== Homo sapiens RIC8A Chaperone Ric-8A (entries 1 to 266 of 798) ==

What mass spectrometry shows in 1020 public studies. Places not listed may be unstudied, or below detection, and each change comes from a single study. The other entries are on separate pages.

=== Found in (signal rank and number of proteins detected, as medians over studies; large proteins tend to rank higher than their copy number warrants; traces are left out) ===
blood: #260 of 3400 (1 study)
HCT-15 cells: #340 of 5400 (1 study)
iPSC-derived astrocytes (Homo sapiens with JC polyomavirus): #500 of 7600 (1 study)
QH cells: #390 of 3500 (1 study)
MRC-5 cells (Homo sapiens with Simian adenovirus Y25 with Severe acute respiratory syndrome coronavirus 2): #570 of 5900 (1 study)
EBC-1 cells: #640 of 7100 (1 study)
MRC-5 cells: #630 of 5900 (1 study)
T-ALL cells: #770 of 7500 (1 study)
MDA-MB-231-LM2 cells: #710 of 5600 (1 study)
LM2 cells: #880 of 7400 (1 study)
iPSC-derived cortical neurons: #790 of 5500 (2 studies, 390 to 1200)
giant cell tumor of bone cells: #920 of 7000 (1 study)
pancreatic neuroendocrine neoplasm: #950 of 7000 (1 study)
medulloblastoma tumor: #1000 of 8300 (1 study)
bone marrow mesenchymal stem cells: #860 of 5500 (2 studies, 680 to 1000)
SK-MEL-147 cells: #1000 of 8000 (1 study)
SUIT-2 cells: #540 of 2100 (1 study)
DU145 cells: #930 of 6200 (2 studies, 650 to 1200)
osteosarcoma cells: #1000 of 7100 (1 study)
BJ-5ta cells: #980 of 6400 (1 study)
osteoblasts: #1000 of 7100 (1 study)
BLM cells: #1100 of 7700 (1 study)
MKN cells: #630 of 2200 (1 study)
NCI-H660 cells: #1300 of 9500 (1 study)
A-498 cells: #1200 of 7400 (1 study)
placenta barrier model: #1200 of 7000 (1 study)
1321N1 cells: #1500 of 11000 (1 study)
Panc-1 cells: #1100 of 5900 (7 studies, 110 to 1800)
red blood cells: #430 of 880 (2 studies, 390 to 470)
D283 Med cells: #1400 of 9600 (1 study)
glioma stem cells: #1100 of 5300 (2 studies, 920 to 1200)
medulloblastoma: #1300 of 7700 (2 studies, 1000 to 1600)
dermal microvascular endothelial cells: #1200 of 6700 (2 studies, 1100 to 1300)
iPSC-derived neuronal cells: #1300 of 7600 (1 study)
A549 cells (Homo sapiens with Simian adenovirus Y25 with Severe acute respiratory syndrome coronavirus 2): #1200 of 6400 (1 study)
HFE cells: #620 of 1700 (1 study)
SKOV3-IP1 cells: #1200 of 6300 (1 study)
iPSC-derived endothelial cells: #1300 of 6700 (1 study)
GAMG cells: #1300 of 7000 (2 studies, 1200 to 1400)
HCCLM3 cells: #1200 of 5800 (1 study)
dental pulp stem cells: #1100 of 4400 (1 study)
bladder cancer cell lines: #1100 of 4900 (1 study)
CA1 region of hippocampus: #1200 of 5300 (1 study)
OECM-1 cells: #1300 of 6700 (1 study)
cortical organoids: #1200 of 4900 (4 studies, 1100 to 1600)
lentoid bodies: #1500 of 8700 (1 study)
OV81.2 cells: #1400 of 7200 (1 study)
WPMY-1 cells: #920 of 3100 (1 study)
1BR3-hTERT cells: #1400 of 7400 (1 study)
OCI-Ly1 cells: #1500 of 7900 (1 study)
HUVEC: #1300 of 6000 (7 studies, 1100 to 2200)
HEK293A cells: #1100 of 4400 (1 study)
OPM-2 cells: #1500 of 8100 (1 study)
RKO cells: #1300 of 5600 (8 studies, middle half 1200 to 1400)
germinal vesicle oocytes: #1300 of 6000 (1 study)
sperm: #1200 of 5000 (5 studies, 800 to 1800)
cancer-associated fibroblasts: #1400 of 6700 (2 studies, 1000 to 1700)
NIH:OVCAR-3 cells: #1200 of 4900 (1 study)
kidney endothelial cells: #1600 of 8500 (1 study)
ARPE-19 cells: #1400 of 6600 (2 studies, 1300 to 1500)
Patu-T cells: #900 of 2800 (1 study)
Huh7 cells (Homo sapiens with SARS coronavirus): #1400 of 6500 (1 study)
endothelial cells: #1200 of 4300 (1 study)
MNT-1 cells: #1300 of 5800 (2 studies, 1200 to 1400)
2-cell embryo: #1400 of 6100 (1 study)
HLE-B3 cells: #1200 of 4600 (1 study)
cervical squamous cell carcinoma cells: #1400 of 6300 (1 study)
GSC456 glioblastoma stem cells: #1500 of 7000 (1 study)
ES-2 cells: #1200 of 4800 (1 study)
neuroepithelial stem cells: #1000 of 3200 (1 study)
cardiac endothelial cells: #1600 of 8400 (1 study)
iPSC-derived myoblasts: #1400 of 5700 (1 study)
NUGC cells: #860 of 2200 (1 study)
perirhinal cortex: #1300 of 4900 (1 study)
cultured adipocytes: #1400 of 6000 (1 study)
H4 cells: #1300 of 5100 (1 study)
K029A cells: #1500 of 6600 (1 study)
blood outgrowth endothelial cells: #1700 of 8300 (1 study)
reticulocytes: #620 of 1200 (1 study)
triple-negative breast cancer cells: #880 of 2300 (1 study)
kidney tubular epithelial cells: #1800 of 9200 (1 study)
TIG-3 cells: #1500 of 6700 (1 study)
trophectoderm stem cells: #1000 of 3000 (1 study)
pluripotent stem cells: #1400 of 5600 (1 study)
HFFF-TERT fibroblasts (Homo sapiens with human cytomegalovirus): #1400 of 5800 (1 study)
T24 cells: #1200 of 4400 (4 studies, 790 to 1700)
mesenchymal stem cells: #1500 of 6300 (3 studies, 1400 to 1800)
HPNE cells: #1300 of 4900 (1 study)
vertebra bone marrow: #1400 of 5400 (1 study)
lung endothelial cells: #1800 of 8500 (1 study)
RERF-LC-KJ cells: #1100 of 3300 (1 study)
DAOY cells: #1500 of 5900 (2 studies)
glioblastoma stem cells: #1100 of 3400 (1 study)
SNU-423 cells: #1500 of 6600 (1 study)
lymphoma cell lines: #1800 of 9100 (1 study)
skin organoid epidermis: #1600 of 7100 (1 study)
OVSAHO cells: #1300 of 5000 (1 study)
Calu-3 cells (Homo sapiens with Severe acute respiratory syndrome coronavirus 2): #1600 of 7400 (4 studies, 1500 to 2300)
Ewing sarcoma xenograft tumors (Homo sapiens with Mus musculus): #1400 of 5600 (1 study)
AC16 cells: #1500 of 6500 (2 studies, 1100 to 2000)
myoblasts (Homo sapiens with Zika virus): #1100 of 3300 (1 study)
gingival fibroblasts (Homo sapiens with Human alphaherpesvirus 1): #1400 of 5200 (1 study)
A2780 cells: #1700 of 7300 (3 studies, 1400 to 1700)
synovial fibroblasts: #1500 of 6000 (1 study)
hTERT RPE-1 cells: #1700 of 7100 (3 studies, 1400 to 1900)
brain microvascular endothelial cells: #1400 of 4900 (5 studies, 1200 to 2100)
BT40 cells: #1300 of 4600 (1 study)
iPSC-derived neural cells: #1800 of 8300 (1 study)
pancreatic stellate cells: #1300 of 4200 (1 study)
hCMEC/D3 cells: #1500 of 5500 (2 studies, 1400 to 1600)
Hep3B2.1-7 cells: #1600 of 6600 (1 study)
Panc 10.05 cells: #1500 of 5500 (1 study)
QBI-293 cells: #1700 of 7000 (1 study)
A549 cells (Homo sapiens with Human adenovirus C serotype 5): #1500 of 5600 (1 study)
NALM-6 cells: #1800 of 8100 (1 study)
JeKo-1 cells: #1500 of 5500 (1 study)
ReN-derived astrocytes: #980 of 2300 (1 study)
brain endothelial cells: #1900 of 8500 (1 study)
OKF6/TERT1 cells: #1300 of 4100 (1 study)
entorhinal cortex: #1400 of 4800 (1 study)
induced neurons: #1800 of 7600 (3 studies, 1700 to 2000)
naive pluripotent stem cells: #1300 of 4300 (1 study)
iPSC-derived midbrain dopaminergic neurons: #1700 of 6800 (2 studies, 1500 to 1900)
IMR-90 cells: #1800 of 7500 (1 study)
PC-3 cells: #1500 of 5200 (9 studies, middle half 990 to 1600)
fibroblasts: #1700 of 6800 (5 studies, 1200 to 4400)
CD4+ T cells: #1800 of 7700 (3 studies, 1800 to 5200)
liver endothelial cells: #1900 of 8400 (1 study)
memory T cells: #1500 of 5500 (1 study)
cholangiocytes: #1800 of 7500 (1 study)
UM-UC-3 cells: #1300 of 4100 (2 studies, 1100 to 1600)
U-87 MG cells: #1500 of 5200 (4 studies, 960 to 1800)
OE33 cells: #1400 of 4600 (2 studies, 110 to 2700)
MDA-MB-231 cells: #1400 of 4700 (35 studies, middle half 1200 to 1600)
bronchial epithelial cells (Homo sapiens with Severe acute respiratory syndrome coronavirus 2): #1600 of 5400 (1 study)
U2OS cells: #1700 of 6400 (15 studies, middle half 1300 to 2000)
BT-549 cells: #1600 of 5900 (4 studies, 990 to 2400)
bronchial epithelial cells (Homo sapiens with Severe acute respiratory syndrome-related coronavirus): #1600 of 5400 (1 study)
low-grade serous ovarian cancer cells: #1300 of 3400 (1 study)
MFM223 and MDA-MB-231 cells: #1800 of 6900 (1 study)
testis: #1600 of 5700 (1 study)
EGI-1 cells: #1600 of 5800 (1 study)
cancer cell lines: #1800 of 6900 (2 studies, 1500 to 2100)
OVCAR-8 cells: #1700 of 6300 (2 studies, 1700 to 1800)
cultured cancer cells: #2000 of 8300 (1 study)
IGROV1 cells: #1600 of 5200 (1 study)
LS180 cells: #2300 of 11000 (1 study)
articular chondrocytes: #1900 of 7200 (1 study)
pancreatic cancer cells: #1800 of 7000 (2 studies, 760 to 2900)
HL-60 cells: #1700 of 5800 (2 studies, 1200 to 2100)
KYSE-270 cells: #2000 of 8300 (1 study)
EA.hy926 cells: #2000 of 7900 (2 studies, 1400 to 2500)
AGS cells: #1600 of 5300 (3 studies, 1000 to 1700)
NCI-H292 cells: #1000 of 2000 (1 study)
differentiated neurons: #1300 of 3200 (1 study)
infected red blood cells (Plasmodium falciparum with Homo sapiens): #970 of 1900 (1 study)
mesangial cells: #1800 of 6800 (1 study)
LX-2 cells: #1900 of 7300 (2 studies, 1900 to 2000)
ABC-1 cells: #1300 of 3300 (1 study)
white matter: #1600 of 5200 (2 studies, 1300 to 1900)
imBMEP-A cells: #1300 of 3500 (1 study)
myoblasts: #1200 of 2700 (2 studies, 1100 to 1300)
breast: #1700 of 5900 (3 studies)
BEAS-2B cells: #1600 of 5100 (2 studies, 1600 to 1700)
SK-OV-3 cells: #1500 of 4400 (4 studies, 780 to 1700)
umbilical vein endothelial cells: #1700 of 5600 (4 studies, 1000 to 2200)
chronic lymphocytic leukemia cells: #1400 of 3800 (3 studies, 1200 to 2400)
BxPC-3 cells: #1300 of 3400 (2 studies)
A431 cells: #2100 of 7900 (3 studies, 1600 to 2300)
carotid artery: #1100 of 2200 (1 study)
SK-MEL-28 cells: #2400 of 11000 (1 study)
BJ fibroblasts: #1200 of 2500 (1 study)
tumor pericytes: #1700 of 5600 (1 study)
fibroblasts (Homo sapiens with Murine respirovirus): #2000 of 7300 (1 study)
granulosa cells: #1700 of 5200 (2 studies, 1600 to 1700)
SH-SY5Y cells: #2000 of 7500 (13 studies, middle half 1700 to 2400)
cultured breast cell line: #1900 of 6900 (1 study)
Huh1 cells: #1800 of 5900 (2 studies, 1400 to 2100)
NT2-D1 cells: #1600 of 4800 (1 study)
Calu-3 cells: #2000 of 7400 (2 studies, 1800 to 2300)
KURAMOCHI cells: #1700 of 5100 (1 study)
Caco-2 cells: #1700 of 5200 (5 studies, 1100 to 2600)
VCaP cells: #2000 of 7100 (1 study)
CD4+CCR6+ T cells: #1700 of 5000 (1 study)
SD-1 cells: #1800 of 5700 (1 study)
KM12C cells: #1900 of 6800 (1 study)
limbal epithelial stem cells: #1500 of 4100 (1 study)
LS174T cells: #1800 of 6000 (1 study)
LM3 cells: #1700 of 5300 (1 study)
mature monocyte-derived dendritic cells (Homo sapiens with human herpesvirus 2): #1500 of 3800 (1 study)
HMC3 cells: #2100 of 8100 (2 studies, 1900 to 2400)
neural progenitor cells: #1900 of 6500 (4 studies, 1500 to 2700)
jejunal mucosa: #1900 of 6400 (1 study)
N/TERT keratinocytes: #1600 of 4700 (1 study)
iPSC-derived dopaminergic neurons: #2200 of 8800 (1 study)
internal thoracic artery endothelial cells: #1300 of 3000 (1 study)
gastric tumor tissue immune cells: #970 of 1600 (1 study)
naive T cells: #1800 of 5400 (1 study)
dermal lymphatic endothelial cells: #1600 of 4600 (1 study)
SCaBER cells: #1800 of 5400 (1 study)
Ewing sarcoma cells: #2100 of 7300 (1 study)
organotypic epidermis: #2000 of 6700 (1 study)
bone marrow stromal stem cells: #1500 of 3700 (1 study)
iPSC-derived neurons: #2000 of 6600 (5 studies, 1900 to 2800)
bone marrow reticulocytes: #1000 of 1700 (1 study)
ERα-CALUX cells: #1700 of 4700 (1 study)
SW1463 cells: #2300 of 8600 (1 study)
A549-hACE2 cells (Homo sapiens with Severe acute respiratory syndrome coronavirus 2): #2000 of 6700 (1 study)
Hs 766T cells: #1200 of 2400 (2 studies, 630 to 1800)
endothelial colony forming cells: #2200 of 8300 (1 study)
SW480 and SW620 cells: #1500 of 3700 (1 study)
B cells: #1700 of 4900 (2 studies, 1000 to 2400)
A549 cells: #2000 of 6300 (24 studies, middle half 1500 to 2200)
A549-hACE2 cells: #2000 of 6700 (1 study)
MCF10A cells: #2000 of 6300 (7 studies, 1500 to 3900)
leukemic stem/progenitor cells: #2200 of 7800 (1 study)
dermal fibroblasts: #1900 of 5700 (9 studies, middle half 1500 to 2300)
A673 cells: #1900 of 5900 (2 studies, 1300 to 2500)
NCI-H838 cells: #1400 of 3100 (1 study)
HUVEC-CS cells: #1900 of 5900 (1 study)
MDA-MB-415 cells: #1600 of 4000 (1 study)
bone marrow mesenchymal progenitor cells: #1500 of 3500 (1 study)
JHOC-5 cells: #2100 of 6900 (2 studies, 1200 to 3000)
liver sinusoidal endothelial cells: #2100 of 6800 (1 study)
bronchial epithelial cells: #1700 of 4600 (2 studies, 1500 to 1900)
pancreatic stroma: #1800 of 5300 (1 study)
H292 cells: #1000 of 1700 (1 study)
AC16 cells (Homo sapiens with Severe acute respiratory syndrome coronavirus 2): #1700 of 4400 (1 study)
HFFF-TERT fibroblasts: #2100 of 6900 (2 studies, 1600 to 2600)
Huh7 cells: #2100 of 7200 (11 studies, middle half 2000 to 3000)
skin tumor: #2000 of 6500 (1 study)
coronary artery endothelial cells: #1700 of 4700 (3 studies, 1600 to 2200)
cerebral organoids: #1900 of 5700 (8 studies, middle half 1600 to 2000)
NCI-H1975 cells: #1900 of 5500 (2 studies, 1500 to 2200)
kidney: #1700 of 4500 (3 studies, 800 to 4100)
iPSC-derived astrocytes: #2100 of 6800 (4 studies, 1300 to 2400)
SW1990 cells: #2100 of 7000 (1 study)
keratinocytes: #1600 of 4100 (6 studies, 1300 to 1900)
HFFF-TERT fibroblasts (Homo sapiens with Vaccinia virus): #2100 of 6900 (2 studies, 1600 to 2700)
activated CD4+ T cells: #1500 of 3400 (1 study)
SW620 cells: #2100 of 6700 (4 studies, 1400 to 3400)
mobilized peripheral blood CD34+ cells: #2300 of 8300 (1 study)
astrocytes: #1600 of 4000 (3 studies, 1200 to 2500)
MelJuSo cells: #2100 of 6700 (1 study)
brain: #1800 of 4900 (4 studies, 950 to 2100)
iPSC-derived retinal pigment epithelium: #2200 of 7600 (1 study)
WM-266-4 cells: #1300 of 2500 (1 study)
bone marrow mesenchymal stromal cells: #1800 of 4800 (2 studies, 1400 to 2200)
HaCaT cells: #2200 of 7100 (4 studies, 1600 to 3500)
jejunal enteroids: #2100 of 6700 (1 study)
CD8+ CAR-T cells: #2100 of 6400 (1 study)
skin fibroblasts: #1600 of 3900 (8 studies, middle half 1300 to 2100)
MO3.13 cells: #1200 of 2000 (3 studies, 270 to 1300)
THP-1 macrophages (Homo sapiens with Vaccinia virus): #2200 of 7200 (1 study)
glioblastoma cells: #2200 of 6800 (4 studies, 1200 to 2400)
telencephalic organoids: #2000 of 5900 (1 study)
SW1710 cells: #1300 of 2500 (1 study)
MM.1S cells: #1900 of 5400 (7 studies, 1400 to 3000)
induced regulatory T cells: #1500 of 3500 (1 study)
HT-1080 cells: #1800 of 4600 (4 studies, 1600 to 2200)
LGG275 astrocytoma cells: #1900 of 5300 (1 study)
cardiac fibroblasts: #1500 of 3200 (2 studies, 1300 to 1700)
HFF cells infected with parasites (Toxoplasma gondii with Homo sapiens): #1700 of 4000 (1 study)
CD34+ hematopoietic stem/progenitor cells: #2200 of 7000 (1 study)
pluripotent stem cell-derived neurons: #1700 of 4100 (1 study)
MDA-MB-468 cells: #2000 of 5600 (5 studies, 1400 to 2900)